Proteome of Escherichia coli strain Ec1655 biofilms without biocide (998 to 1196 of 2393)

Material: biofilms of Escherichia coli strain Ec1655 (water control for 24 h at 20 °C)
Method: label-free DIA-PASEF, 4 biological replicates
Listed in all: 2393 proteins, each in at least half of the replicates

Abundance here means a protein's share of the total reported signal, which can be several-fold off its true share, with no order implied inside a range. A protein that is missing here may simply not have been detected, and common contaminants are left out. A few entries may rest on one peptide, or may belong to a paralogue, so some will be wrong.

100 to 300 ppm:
Isocitrate dehydrogenase kinase/phosphatase (aceK); Glutamate-pyruvate aminotransferase AlaA (alaA); Glutamate-pyruvate aminotransferase AlaC (alaC); Arabinose import ATP-binding protein AraG (araG); Acetylornithine/succinyldiaminopimelate aminotransferase (argD); HTH-type transcriptional regulator ArgP (argP); HTH-type transcriptional repressor BdcR (bdcR); Phosphopantetheine adenylyltransferase (coaD); PF03932 family protein CutC (cutC); Serine acetyltransferase (cysE); Cell division protein DedD (dedD); PEP-dependent dihydroxyacetone kinase, dihydroxyacetone-binding subunit DhaK (dhaK); Long-chain-fatty-acid--CoA ligase (fadD); 2,4-dienoyl-CoA reductase [(2E)-enoyl-CoA-producing] (fadH); Formate dehydrogenase-O iron-sulfur subunit (fdoH); DNA-binding protein Fis (fis); Catecholate siderophore receptor Fiu (fiu); Dihydroneopterin triphosphate 2'-epimerase (folX); Cell division ATP-binding protein FtsE (ftsE); Cell division protein FtsN (ftsN); UDP-glucose 4-epimerase (galE); Bifunctional uridylyltransferase/uridylyl-removing enzyme (glnD); Glutamine transport system permease protein GlnP (glnP); Fructose-1,6-bisphosphatase 1 class 2 (glpX).
Glutamate/aspartate import ATP-binding protein GltL (gltL); Glutathione-binding protein GsiB (gsiB); Bifunctional glutathionylspermidine synthetase/amidase (gss); 7alpha-hydroxysteroid dehydrogenase (hdhA); Uroporphyrinogen decarboxylase (hemE); Imidazole glycerol phosphate synthase subunit HisH (hisH); Hydrogenase-2 large chain (hybC); Formate hydrogenlyase subunit 5 (hycE); Uncharacterized tRNA/rRNA methyltransferase LasT (lasT); 3-isopropylmalate dehydrogenase (leuB); 3-isopropylmalate dehydratase large subunit (leuC); DNA ligase (ligA); UDP-3-O-acyl-N-acetylglucosamine deacetylase (lpxC); Transcriptional regulator LsrR (lsrR); Lysine--tRNA ligase, heat inducible (lysU); Fructokinase (mak); Cystathionine beta-lyase MetC (metC); 5-methyltetrahydropteroyltriglutamate--homocysteine methyltransferase (metE); Galactose/methyl galactoside import permease protein MglC (mglC); Homocysteine S-methyltransferase (mmuM); DNA-binding transcriptional dual regulator ModE (modE); Cell shape-determining protein MreC (mreC); Peptide methionine sulfoxide reductase MsrB (msrB); Mlc titration factor A (mtfA).
UDP-N-acetylmuramate--L-alanine ligase (murC); Beta-hexosaminidase (nagZ); Respiratory nitrate reductase 1 beta chain (narH); Nitrate/nitrite sensor protein NarQ (narQ); Bacteriophage adsorption protein A (nfrA); Nitrite reductase (NADH) small subunit (nirD); Lipoprotein NlpI (nlpI); Putative outer membrane porin protein NmpC (nmpC); NADH-quinone oxidoreductase subunit F (nuoF); DNA topoisomerase 4 subunit A (parC); Peptidyl-lysine N-acetyltransferase PatZ (patZ); Exopolyphosphatase (ppx); NAD-dependent dihydropyrimidine dehydrogenase subunit PreA (preA); 2-methylcitrate synthase (prpC); Peptidyl-tRNA hydrolase (pth); Protease 3 (ptrA); RNase adapter protein RapZ (rapZ); D-ribose pyranase (rbsD); GTP pyrophosphokinase (relA); GTP cyclohydrolase-2 (ribA); Pyrimidine-specific ribonucleoside hydrolase RihA (rihA); Ribosomal RNA large subunit methyltransferase E (rlmE); Ribosomal RNA large subunit methyltransferase H (rlmH); Ribosomal RNA large subunit methyltransferase I (rlmI).
Endolytic peptidoglycan transglycosylase RlpA (rlpA); Ribosomal large subunit pseudouridine synthase D (rluD); Ribonuclease 3 (rnc); Ribonuclease D (rnd); mRNA endoribonuclease toxin LS (rnlA); Regulator of sigma D (rsd); Sigma-E factor regulatory protein RseB (rseB); Ribosomal RNA small subunit methyltransferase G (rsmG); Transcriptional regulatory protein RstA (rstA); N-methyl-L-tryptophan oxidase (solA); Bifunctional (p)ppGpp synthase/hydrolase SpoT (spoT); 3-mercaptopyruvate sulfurtransferase (sseA); Cysteine desulfurase (sufS); 3'-5' ssDNA/RNA exonuclease TatD (tatD); tRNA sulfurtransferase (thiI); Periplasmic trehalase (treA); tRNA/tmRNA (uracil-C(5))-methyltransferase (trmA); tRNA pseudouridine synthase D (truD); tRNA-cytidine(32) 2-sulfurtransferase (ttcA); ATP-binding protein Uup (uup); Response regulator UvrY (uvrY); dTDP-4-amino-4,6-dideoxygalactose transaminase (wecE); UPF0231 protein YacL (yacL); UPF0178 protein YaiI (yaiI).
Cys-tRNA(Pro)/Cys-tRNA(Cys) deacylase YbaK (ybaK); Uncharacterized oxidoreductase YbbO (ybbO); Uncharacterized zinc-type alcohol dehydrogenase-like protein YbdR (ybdR); GTP cyclohydrolase 1 type 2 homolog (ybgI); Putative oxidoreductase YceM (yceM); L-Ala-D/L-Glu epimerase (ycjG); Uncharacterized protein YdcH (ydcH); D-2-hydroxyglutarate dehydrogenase (ydiJ); Uncharacterized protein YehS (yehS); S-formylglutathione hydrolase YeiG (yeiG); UPF0304 protein YfbU (yfbU); Uncharacterized protein YfeY (yfeY); Uncharacterized protein YggT (yggT); Inorganic triphosphatase (ygiF); Uncharacterized N-acetyltransferase YhbS (yhbS); Uncharacterized protein YhcO (yhcO); Protein YhjJ (yhjJ); Putative dehydratase subunit YjiM (yjiM); Uncharacterized protein YpfJ (ypfJ); UPF0301 protein YqgE (yqgE); NADPH-dependent aldehyde reductase YqhD (yqhD); Cell division protein YtfB (ytfB); Cell division protein ZapD (zapD).

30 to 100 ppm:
Alanine racemase, biosynthetic (alr); Bis(5'-nucleosyl)-tetraphosphatase [symmetrical] (apaH); Aerobic respiration control sensor protein ArcB (arcB); Acetylornithine deacetylase (argE); 3-dehydroquinate dehydratase (aroD); Beta-barrel assembly-enhancing protease (bepA); Periplasmic beta-glucosidase (bglX); Cardiolipin synthase A (clsA); Sensor histidine kinase CpxA (cpxA); NADPH-dependent curcumin reductase (curA); ATP-dependent RNA helicase DbpA (dbpA); Diacylglycerol kinase (dgkA); PEP-dependent dihydroxyacetone kinase, phosphoryl donor subunit DhaM (dhaM); Co-chaperone protein DjlA (djlA); Chromosomal replication initiator protein DnaA (dnaA); Replicative helicase loader DnaC (dnaC); DNA polymerase III subunit tau (dnaX); Thiol:disulfide interchange protein DsbG (dsbG); D-erythrose-4-phosphate dehydrogenase (epd); Biopolymer transport protein ExbD (exbD); Cell division protein FtsX (ftsX); Aldose 1-epimerase (galM).
Probable phosphoglycerate mutase GpmB (gpmB); Glutathione synthetase (gshB); Hydroxycarboxylate dehydrogenase B (hcxB); Acid stress chaperone HdeB (hdeB); Protoporphyrinogen IX dehydrogenase [quinone] (hemG); Hemolysin E, chromosomal (hlyE); ATP-dependent RNA helicase HrpA (hrpA); Small heat shock protein IbpA (ibpA); Acetolactate synthase isozyme 3 large subunit (ilvI); Iron-binding protein IscA (iscA); LPS-assembly lipoprotein LptE (lptE); Lipopolysaccharide export system permease protein LptF (lptF); Glucans biosynthesis glucosyltransferase H (mdoH); Multidrug resistance protein MdtK (mdtK); Met repressor (metJ); Galactose/methyl galactoside import ATP-binding protein MglA (mglA); Septum site-determining protein MinC (minC); Intermembrane phospholipid transport system ATP-binding protein MlaF (mlaF); L-amino acid N-acyltransferase MnaT (mnaT); tRNA uridine 5-carboxymethylaminomethyl modification enzyme MnmG (mnmG); Transcriptional regulator MraZ (mraZ); N-acetylneuraminate lyase (nanA).
DNA-binding transcriptional dual regulator OxyR (oxyR); Polyamine export protein (paeA); Pyridoxine/pyridoxal/pyridoxamine kinase (pdxK); Peptidyl-prolyl cis-trans isomerase C (ppiC); Phosphate import ATP-binding protein PstB (pstB); Formyltetrahydrofolate deformylase (purU); Gamma-glutamyl-gamma-aminobutyrate hydrolase PuuD (puuD); 4-aminobutyrate aminotransferase PuuE (puuE); HTH-type transcriptional regulator PuuR (puuR); 7-carboxy-7-deazaguanine synthase (queE); Protein RhsB (rhsB); Ribosomal protein uS12 methylthiotransferase RimO (rimO); Regulator of sigma-E protease RseP (rseP); Constitutive ornithine decarboxylase (speC); Thioesterase 1/protease 1/lysophospholipase L1 (tesA); Thiamine-monophosphate kinase (thiL); PTS system trehalose-specific EIIBC component (treB); tRNA pseudouridine synthase B (truB); HTH-type transcriptional regulatory protein TyrR (tyrR); 3-demethoxyubiquinol 3-hydroxylase (ubiF); Lipopolysaccharide heptosyltransferase 2 (waaF); DNA-binding and peroxide stress resistance protein YaaA (yaaA).
Uncharacterized ABC transporter ATP-binding protein YadG (yadG); Protein YceI (yceI); Flagellar brake protein YcgR (ycgR); Uncharacterized ABC transporter ATP-binding protein YdcT (ydcT); Lipid kinase YegS (yegS); Inner membrane protein YejM (yejM); NMN amidohydrolase-like protein YfaY (yfaY); Prophage bactoprenol glucosyl transferase homolog (yfdH); Putative carbamoyltransferase YgeW (ygeW); UPF0313 protein YgiQ (ygiQ); Uncharacterized protein YhiI (yhiI); Flavodoxin YqcA (yqcA); Cell division protein ZipA (zipA); Zinc uptake regulation protein (zur).